== Phosphoproteome response of human D425 medulloblastoma cells to a 5-minute bFGF stimulation ==

Serum-starved D425 medulloblastoma cells were given DMSO for an hour and then basic fibroblast growth factor (bFGF) or PBS for five minutes. Phosphopeptides were enriched on Fe-NTA beads before measurement. bFGF activates FGF receptors, which signal through the adaptor FRS2 to the RAS–ERK and PI3K–AKT pathways.

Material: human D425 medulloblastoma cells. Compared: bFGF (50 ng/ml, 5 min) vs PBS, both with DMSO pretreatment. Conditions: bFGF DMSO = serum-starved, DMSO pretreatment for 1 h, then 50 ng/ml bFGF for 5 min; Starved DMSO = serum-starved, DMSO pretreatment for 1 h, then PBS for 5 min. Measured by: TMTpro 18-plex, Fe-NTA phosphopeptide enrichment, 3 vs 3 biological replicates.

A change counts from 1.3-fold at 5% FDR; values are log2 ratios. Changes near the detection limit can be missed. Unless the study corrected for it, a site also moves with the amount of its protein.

Of 16330 phosphorylation sites tested, 176 were higher and 28 lower in “bFGF DMSO” than in “Starved DMSO”.

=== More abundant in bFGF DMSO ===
- MAPK1 Y187 (Mitogen-activated protein kinase 1) [P28482]	+2.4, q=8e-08
- ARHGEF12 T703 (Rho guanine nucleotide exchange factor 12) [Q9NZN5]	+2.2, q=0.0007
- TJP2 S163 (Tight junction protein 2) [Q9UDY2]	+1.8, q=2e-05
- MAPK1 T185 (Mitogen-activated protein kinase 1) [P28482]	+1.7, q=5e-07
- GGA2 S177 (ADP-ribosylation factor-binding protein GGA2) [Q9UJY4]	+1.7, q=0.0003
- MAPK3 Y204 (Mitogen-activated protein kinase 3) [P27361]	+1.6, q=3e-06
- SHROOM3 S403 (Protein Shroom3) [Q8TF72]	+1.5, q=6e-06
- TPR T2116 (Nucleoprotein TPR) [P12270]	+1.5, q=1e-05
- ATF7 T326 (Cyclic AMP-dependent transcription factor ATF-7) [P17544]	+1.5, q=0.008
- GAB2 S543 (GRB2-associated-binding protein 2) [Q9UQC2]	+1.5, q=1e-05
- CEP170 S1160 (Centrosomal protein of 170 kDa) [Q5SW79]	+1.5, q=6e-06
- TPR S2155 (Nucleoprotein TPR) [P12270]	+1.4, q=3e-06
- RAI1 T1068 (Retinoic acid-induced protein 1) [Q7Z5J4]	+1.4, q=3e-06
- PCM1 S1283 (Pericentriolar material 1 protein) [Q15154]	+1.4, q=0.0002
- SHROOM3 S816 (Protein Shroom3) [Q8TF72]	+1.3, q=3e-05
- BRAF S151 (Serine/threonine-protein kinase B-raf) [P15056]	+1.3, q=2e-05
- RPS6KA1 S380 (Ribosomal protein S6 kinase alpha-1) [Q15418]	+1.3, q=2e-05
- MELK T428 (Maternal embryonic leucine zipper kinase) [Q14680]	+1.3, q=3e-06
- MAP7D3 S524 (MAP7 domain-containing protein 3) [Q8IWC1]	+1.3, q=6e-05
- GGA2 S400 (ADP-ribosylation factor-binding protein GGA2) [Q9UJY4]	+1.2, q=0.001
- CDC25C T48 (M-phase inducer phosphatase 3) [P30307]	+1.2, q=3e-05
- SHROOM3 S1279 (Protein Shroom3) [Q8TF72]	+1.2, q=0.0001
- FBRSL1 S487 (Fibrosin-1-like protein) [Q9HCM7]	+1.2, q=0.0005
- RPS6KA1 S369 (Ribosomal protein S6 kinase alpha-1) [Q15418]	+1.2, q=2e-05
- USP13 S40 (Ubiquitin carboxyl-terminal hydrolase 13) [Q92995]	+1.2, q=0.0006
- RPS6KA1 S732 (Ribosomal protein S6 kinase alpha-1) [Q15418]	+1.2, q=0.0001
- PPP1R12A S507 (Protein phosphatase 1 regulatory subunit 12A) [O14974]	+1.1, q=2e-05
- TAB3 S645 (TGF-beta-activated kinase 1 and MAP3K7-binding protein 3) [Q8N5C8]	+1.1, q=1e-05
- ADAM17 T735 (Disintegrin and metalloproteinase domain-containing protein 17) [P78536]	+1.1, q=4e-06
- C15orf39 T364 (Uncharacterized protein C15orf39) [Q6ZRI6]	+1.1, q=0.0001
- STAU2 S440 (Double-stranded RNA-binding protein Staufen homolog 2) [Q9NUL3]	+1.1, q=0.0001
- DDX20 S500 (Probable ATP-dependent RNA helicase DDX20) [Q9UHI6]	+1.1, q=4e-05
- RPS6KB1 T444 (Ribosomal protein S6 kinase beta-1) [P23443]	+1.1, q=5e-05
- ARHGEF18 T1345 (Rho guanine nucleotide exchange factor 18) [Q6ZSZ5]	+1.1, q=1e-05
- SRGAP3 S858 (SLIT-ROBO Rho GTPase-activating protein 3) [O43295]	+1.1, q=0.001
- SHROOM3 S1173 (Protein Shroom3) [Q8TF72]	+1.1, q=0.0002
- GPATCH8 T293 (G patch domain-containing protein 8) [Q9UKJ3]	+1.1, q=1e-05
- PHLDB2 S415 (Pleckstrin homology-like domain family B member 2) [Q86SQ0]	+1.0, q=0.0002
- PJA1 S265 (E3 ubiquitin-protein ligase Praja-1) [Q8NG27]	+1.0, q=3e-05
- ARFIP1 T361 (Arfaptin-1) [P53367]	+1.0, q=0.0002
- WDR62 S49 (WD repeat-containing protein 62) [O43379]	+1.0, q=0.0005
- RNF10 S128 (E3 ubiquitin-protein ligase RNF10) [Q8N5U6]	+1.0, q=0.0002
- NUP214 S433 (Nuclear pore complex protein Nup214) [P35658]	+0.9, q=0.0004
- EIF2A S526 (Eukaryotic translation initiation factor 2A) [Q9BY44]	+0.9, q=0.0002
- RPRD2 S581 (Regulation of nuclear pre-mRNA domain-containing protein 2) [Q5VT52]	+0.9, q=0.0006
- LIN9 S65 (Protein lin-9 homolog) [Q5TKA1]	+0.9, q=0.001
- INPPL1 T958 (Phosphatidylinositol 3,4,5-trisphosphate 5-phosphatase 2) [O15357]	+0.9, q=0.0002
- NFATC4 S272 (Nuclear factor of activated T-cells, cytoplasmic 4) [Q14934]	+0.9, q=0.003
- ZFP36L2 S125 (mRNA decay activator protein ZFP36L2) [P47974]	+0.9, q=0.003
- RGS12 S172 (Regulator of G-protein signaling 12) [O14924]	+0.9, q=0.0002
- NBN T497 (Nibrin) [O60934]	+0.9, q=0.0006
- STK10 T952 (Serine/threonine-protein kinase 10) [O94804]	+0.9, q=0.0002
- CABIN1 T1927 (Calcineurin-binding protein cabin-1) [Q9Y6J0]	+0.9, q=0.004
- POLA1 T219 (DNA polymerase alpha catalytic subunit) [P09884]	+0.9, q=5e-05
- BLTP1 S3653 (Bridge-like lipid transfer protein family member 1) [Q2LD37]	+0.8, q=0.0009
- SOS1 S1134 (Son of sevenless homolog 1) [Q07889]	+0.8, q=0.001
- RAB11FIP2 S388 (Rab11 family-interacting protein 2) [Q7L804]	+0.8, q=0.0006
- MTSS2 S601 (Protein MTSS 2) [Q765P7]	+0.8, q=4e-05
- ARAF T181 (Serine/threonine-protein kinase A-Raf) [P10398]	+0.8, q=8e-05
- ADAM17 S819 (Disintegrin and metalloproteinase domain-containing protein 17) [P78536]	+0.8, q=0.007
- CDKL5 S407 (Cyclin-dependent kinase-like 5) [O76039]	+0.8, q=0.0002
- RPS6KA3 S375 (Ribosomal protein S6 kinase alpha-3) [P51812]	+0.8, q=5e-05
- FASN S831 (Fatty acid synthase) [P49327]	+0.8, q=0.05
- CDC27 S364 (Cell division cycle protein 27 homolog) [P30260]	+0.8, q=0.002
- PNPLA6 S372 (Patatin-like phospholipase domain-containing protein 6) [Q8IY17]	+0.8, q=0.02
- SLC9A1 S703 (Sodium/hydrogen exchanger 1) [P19634]	+0.8, q=0.005
- ZMYM4 S1181 (Zinc finger MYM-type protein 4) [Q5VZL5]	+0.8, q=0.001
- ZDHHC5 S409 (Palmitoyltransferase ZDHHC5) [Q9C0B5]	+0.7, q=5e-05
- AFDN T1352 (Afadin) [P55196]	+0.7, q=0.0007
- BDP1 S100 (Transcription factor TFIIIB component B'' homolog) [A6H8Y1]	+0.7, q=0.005
- BRAF S429 (Serine/threonine-protein kinase B-raf) [P15056]	+0.7, q=0.002
- SHROOM3 S285 (Protein Shroom3) [Q8TF72]	+0.7, q=0.001
- TOP2B S1476 (DNA topoisomerase 2-beta) [Q02880]	+0.7, q=0.005
- PRPF3 T172 (U4/U6 small nuclear ribonucleoprotein Prp3) [O43395]	+0.7, q=0.003
- AHNAK S5110 (Neuroblast differentiation-associated protein AHNAK) [Q09666]	+0.7, q=0.03
- IVNS1ABP T330 (Influenza virus NS1A-binding protein) [Q9Y6Y0]	+0.7, q=0.001
- HMGXB4 S197 (HMG domain-containing protein 4) [Q9UGU5]	+0.7, q=0.005
- SEMA4B S830 (Semaphorin-4B) [Q9NPR2]	+0.7, q=0.0002
- XPR1 S676 (Solute carrier family 53 member 1) [Q9UBH6]	+0.7, q=0.003
- PHF8 S1021 (Histone lysine demethylase PHF8) [Q9UPP1]	+0.7, q=0.006
- LARP1 T376 (La-related protein 1) [Q6PKG0]	+0.7, q=7e-05
- MAGI3 S225 (Membrane-associated guanylate kinase, WW and PDZ domain-containing protein 3) [Q5TCQ9]	+0.7, q=0.006
- MAPRE1 S155 (Microtubule-associated protein RP/EB family member 1) [Q15691]	+0.7, q=0.0005
- NCOR2 T1891 (Nuclear receptor corepressor 2) [Q9Y618]	+0.7, q=0.0009
- MACF1 S578 (Microtubule-actin cross-linking factor 1, isoforms 6/7) [O94854]	+0.6, q=0.0008
- KMT2D S2726 (Histone-lysine N-methyltransferase 2D) [O14686]	+0.6, q=0.01
- NUMA1 S2047 (Nuclear mitotic apparatus protein 1) [Q14980]	+0.6, q=0.007
- ZDHHC5 S585 (Palmitoyltransferase ZDHHC5) [Q9C0B5]	+0.6, q=0.004
- SETX S1366 (Probable helicase senataxin) [Q7Z333]	+0.6, q=0.0005
- ZFP36L2 S123 (mRNA decay activator protein ZFP36L2) [P47974]	+0.6, q=0.02
- ZFP36L1 S92 (mRNA decay activator protein ZFP36L1) [Q07352]	+0.6, q=0.005
- AKAP11 S433 (A-kinase anchor protein 11) [Q9UKA4]	+0.6, q=0.003
- BLTP1 S4124 (Bridge-like lipid transfer protein family member 1) [Q2LD37]	+0.6, q=0.008
- GSE1 S140 (Genetic suppressor element 1) [Q14687]	+0.6, q=0.01
- DTL S557 (Denticleless protein homolog) [Q9NZJ0]	+0.6, q=0.006
- SGTA S305 (Small glutamine-rich tetratricopeptide repeat-containing protein alpha) [O43765]	+0.6, q=0.005
- KIF4A S801 (Chromosome-associated kinesin KIF4A) [O95239]	+0.6, q=0.002
- ERF T526 (ETS domain-containing transcription factor ERF) [P50548]	+0.6, q=0.0002
- GPATCH2 S129 (G patch domain-containing protein 2) [Q9NW75]	+0.6, q=0.02
- ZC3H11A S758 (Zinc finger CCCH domain-containing protein 11A) [O75152]	+0.6, q=0.0007
- PRRC2A S920 (Protein PRRC2A) [P48634]	+0.6, q=0.04
- NCKAP5L S1295 (Nck-associated protein 5-like) [Q9HCH0]	+0.6, q=0.009
- EIF2AK3 S1096 (Eukaryotic translation initiation factor 2-alpha kinase 3) [Q9NZJ5]	+0.6, q=0.0008
- SLBP S111 (Histone RNA hairpin-binding protein) [Q14493]	+0.6, q=0.02
- LRIF1 T389 (Ligand-dependent nuclear receptor-interacting factor 1) [Q5T3J3]	+0.6, q=0.01
- NUP107 T64 (Nuclear pore complex protein Nup107) [P57740]	+0.6, q=0.0007
- CCDC86 S217 (Coiled-coil domain-containing protein 86) [Q9H6F5]	+0.6, q=0.04
- BOD1L1 S1077 (Biorientation of chromosomes in cell division protein 1-like 1) [Q8NFC6]	+0.6, q=0.0003
- CCT2 S260 (T-complex protein 1 subunit beta) [P78371]	+0.6, q=0.002
- GIGYF1 S237 (GRB10-interacting GYF protein 1) [O75420]	+0.6, q=0.009
- KDM3B T1270 (Lysine-specific demethylase 3B) [Q7LBC6]	+0.6, q=0.0009
- REPS1 S709 (RalBP1-associated Eps domain-containing protein 1) [Q96D71]	+0.5, q=0.0008
- EIF4B S230 (Eukaryotic translation initiation factor 4B) [P23588]	+0.5, q=0.01
- PLPPR4 S403 (Phospholipid phosphatase-related protein type 4) [Q7Z2D5]	+0.5, q=0.002
- PPP1R13L S158 (RelA-associated inhibitor) [Q8WUF5]	+0.5, q=0.01
- DENND4C S1225 (DENN domain-containing protein 4C) [Q5VZ89]	+0.5, q=0.02
- BTF3 T82 (Transcription factor BTF3) [P20290]	+0.5, q=0.0006
- GRIP1 S996 (Glutamate receptor-interacting protein 1) [Q9Y3R0]	+0.5, q=0.009
- CASKIN1 S826 (Caskin-1) [Q8WXD9]	+0.5, q=0.01
- CBX1 S89 (Chromobox protein homolog 1) [P83916]	+0.5, q=0.0007
- JCAD S1194 (Junctional cadherin 5-associated protein) [Q9P266]	+0.5, q=0.01
- MAST3 S146 (Microtubule-associated serine/threonine-protein kinase 3) [O60307]	+0.5, q=0.0008
- ARHGAP21 S1669 (Rho GTPase-activating protein 21) [Q5T5U3]	+0.5, q=0.04
- ERC1 S37 (ELKS/Rab6-interacting/CAST family member 1) [Q8IUD2]	+0.5, q=0.0007
- WNK3 S734 (Serine/threonine-protein kinase WNK3) [Q9BYP7]	+0.5, q=0.009
- WIZ S983 (Protein Wiz) [O95785]	+0.5, q=0.0009
- FBXO7 S406 (F-box only protein 7) [Q9Y3I1]	+0.5, q=0.009
- PUM2 S587 (Pumilio homolog 2) [Q8TB72]	+0.5, q=0.04
- PTPN11 Y542 (Tyrosine-protein phosphatase non-receptor type 11) [Q06124]	+0.5, q=0.007
- SPART S470 (Spartin) [Q8N0X7]	+0.5, q=0.003
- YTHDC2 S1202 (3'-5' RNA helicase YTHDC2) [Q9H6S0]	+0.5, q=0.004
- NGDN S143 (Neuroguidin) [Q8NEJ9]	+0.5, q=0.05
- RSBN1 S554 (Lysine-specific demethylase 9) [Q5VWQ0]	+0.5, q=0.008
- PHLDB2 S82 (Pleckstrin homology-like domain family B member 2) [Q86SQ0]	+0.5, q=0.003
- FAM135A S569 (Protein FAM135A) [Q9P2D6]	+0.5, q=0.009
- GIGYF1 S157 (GRB10-interacting GYF protein 1) [O75420]	+0.5, q=0.005
- BTRC S127 (F-box/WD repeat-containing protein 1A) [Q9Y297]	+0.5, q=0.007
- TUT7 S132 (Terminal uridylyltransferase 7) [Q5VYS8]	+0.5, q=0.004
- AUP1 T367 (Lipid droplet-regulating VLDL assembly factor AUP1) [Q9Y679]	+0.5, q=0.02
- WIZ S1146 (Protein Wiz) [O95785]	+0.5, q=0.01
- LARP1 S847 (La-related protein 1) [Q6PKG0]	+0.4, q=0.003
- TMF1 S77 (TATA element modulatory factor) [P82094]	+0.4, q=0.005
- PPP1R3E S33 (Protein phosphatase 1 regulatory subunit 3E) [Q9H7J1]	+0.4, q=0.02
- KIAA0930 S279 (Uncharacterized protein KIAA0930) [Q6ICG6]	+0.4, q=0.04
- ANK3 S1459 (Ankyrin-3) [Q12955]	+0.4, q=0.007
- KANK1 S325 (KN motif and ankyrin repeat domain-containing protein 1) [Q14678]	+0.4, q=0.004
- DISC1 S97 (Disrupted in schizophrenia 1 protein) [Q9NRI5]	+0.4, q=0.04
- TBC1D4 S588 (TBC1 domain family member 4) [O60343]	+0.4, q=0.002
- EHBP1 S649 (EH domain-binding protein 1) [Q8NDI1]	+0.4, q=0.005
- SYMPK S494 (Symplekin) [Q92797]	+0.4, q=0.03
- DTL S487 (Denticleless protein homolog) [Q9NZJ0]	+0.4, q=0.03
- TPR T2137 (Nucleoprotein TPR) [P12270]	+0.4, q=0.003
- ARHGAP5 S1124 (Rho GTPase-activating protein 5) [Q13017]	+0.4, q=0.04
- SCRIB T607 (Protein scribble homolog) [Q14160]	+0.4, q=0.03
- GTF2F1 S442 (General transcription factor IIF subunit 1) [P35269]	+0.4, q=0.02
- PANK2 S189 (Pantothenate kinase 2, mitochondrial) [Q9BZ23]	+0.4, q=0.008
- NUP98 T1070 (Nuclear pore complex protein Nup98-Nup96) [P52948]	+0.4, q=0.01
- TMEM131 S1863 (Transmembrane protein 131) [Q92545]	+0.4, q=0.03
- CAMK2D S330 (Calcium/calmodulin-dependent protein kinase type II subunit delta) [Q13557]	+0.4, q=0.006
- TRPV4 S134 (Transient receptor potential cation channel subfamily V member 4) [Q9HBA0]	+0.4, q=0.01
- NFATC4 S311 (Nuclear factor of activated T-cells, cytoplasmic 4) [Q14934]	+0.4, q=0.05
- PRRC2A T782 (Protein PRRC2A) [P48634]	+0.4, q=0.02
- EMD S110 (Emerin) [P50402]	+0.4, q=0.004
- MPRIP S619 (Myosin phosphatase Rho-interacting protein) [Q6WCQ1]	+0.4, q=0.005
- KIAA1614 S578 (Uncharacterized protein KIAA1614) [Q5VZ46]	+0.4, q=0.03
- SRRM2 T2289 (Serine/arginine repetitive matrix protein 2) [Q9UQ35]	+0.4, q=0.006
- ARHGAP39 S303 (Rho GTPase-activating protein 39) [Q9C0H5]	+0.4, q=0.02
- BRIP1 S197 (Fanconi anemia group J protein) [Q9BX63]	+0.4, q=0.01
- RSL1D1 T454 (Ribosomal L1 domain-containing protein 1) [O76021]	+0.4, q=0.009
- OXR1 S202 (Oxidation resistance protein 1) [Q8N573]	+0.4, q=0.009
- SF3A1 S451 (Splicing factor 3A subunit 1) [Q15459]	+0.4, q=0.02
- KMT2A S532 (Histone-lysine N-methyltransferase 2A) [Q03164]	+0.4, q=0.03
- SLC7A6OS S259 (Probable RNA polymerase II nuclear localization protein SLC7A6OS) [Q96CW6]	+0.4, q=0.03
- PHF20L1 S433 (PHD finger protein 20-like protein 1) [A8MW92]	+0.4, q=0.01
- CHD7 S301 (Chromodomain-helicase-DNA-binding protein 7) [Q9P2D1]	+0.4, q=0.02
- DOCK9 S21 (Dedicator of cytokinesis protein 9) [Q9BZ29]	+0.4, q=0.02

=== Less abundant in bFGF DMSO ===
- RPL19 S189 (Large ribosomal subunit protein eL19) [P84098]	-1.6, q=0.0002
- POLR3G S157 (DNA-directed RNA polymerase III subunit RPC7) [O15318]	-1.1, q=4e-05
- TOP2A S1377 (DNA topoisomerase 2-alpha) [P11388]	-0.9, q=0.001
- SND1 S645 (Staphylococcal nuclease domain-containing protein 1) [Q7KZF4]	-0.6, q=0.04
- SRRM2 S222 (Serine/arginine repetitive matrix protein 2) [Q9UQ35]	-0.6, q=0.002
- BPTF S1310 (Nucleosome-remodeling factor subunit BPTF) [Q12830]	-0.6, q=0.0008
- RSL1D1 S427 (Ribosomal L1 domain-containing protein 1) [O76021]	-0.6, q=0.03
- SPTBN1 T2187 (Spectrin beta chain, non-erythrocytic 1) [Q01082]	-0.6, q=0.02
- TACC2 S2317 (Transforming acidic coiled-coil-containing protein 2) [O95359]	-0.6, q=0.005
- PRKAG2 S71 (5'-AMP-activated protein kinase subunit gamma-2) [Q9UGJ0]	-0.5, q=0.002
- CUL3 S684 (Cullin-3) [Q13618]	-0.5, q=0.02
- CSNK1E S323 (Casein kinase I isoform epsilon) [P49674]	-0.5, q=0.01
- PRKCI T412 (Protein kinase C iota type) [P41743]	-0.5, q=0.004
- IBTK S1004 (Inhibitor of Bruton tyrosine kinase) [Q9P2D0]	-0.5, q=0.009
- RPS3 T221 (Small ribosomal subunit protein uS3) [P23396]	-0.5, q=0.02
- BBX S844 (HMG box transcription factor BBX) [Q8WY36]	-0.5, q=0.0008
- CADM1 T422 (Cell adhesion molecule 1) [Q9BY67]	-0.5, q=0.002
- C2CD5 S295 (C2 domain-containing protein 5) [Q86YS7]	-0.5, q=0.01
- TPD52 S36 (Tumor protein D52) [P55327]	-0.5, q=0.009
- SON S1782 (Protein SON) [P18583]	-0.5, q=0.008
- SIN3B T262 (Paired amphipathic helix protein Sin3b) [O75182]	-0.5, q=0.01
- SMARCA4 T1423 (SWI/SNF-related matrix-associated actin-dependent regulator of chromatin subfamily A member 4) [P51532]	-0.5, q=0.02
- POLR1F S242 (DNA-directed RNA polymerase I subunit RPA43) [Q3B726]	-0.4, q=0.05
- CDK12 S133 (Cyclin-dependent kinase 12) [Q9NYV4]	-0.4, q=0.02
- ARHGEF25 T565 (Rho guanine nucleotide exchange factor 25) [Q86VW2]	-0.4, q=0.02
- KPNA3 S60 (Importin subunit alpha-4) [O00505]	-0.4, q=0.006
- SPTBN1 T2328 (Spectrin beta chain, non-erythrocytic 1) [Q01082]	-0.4, q=0.03
- CHAMP1 S214 (Chromosome alignment-maintaining phosphoprotein 1) [Q96JM3]	-0.4, q=0.009

Among the strongest increases are the activation loops of ERK2 (MAPK1 Y187 and T185) and ERK1 (MAPK3 Y204). Known ERK-pathway sites also rise, including three sites on the ERK substrate kinase RSK1 (RPS6KA1 S380, S369 and S732), the feedback site S151 on BRAF, and GAB2 S543. Junction and cytoskeletal proteins such as TJP2 and SHROOM3 also gain phosphorylation within this short window.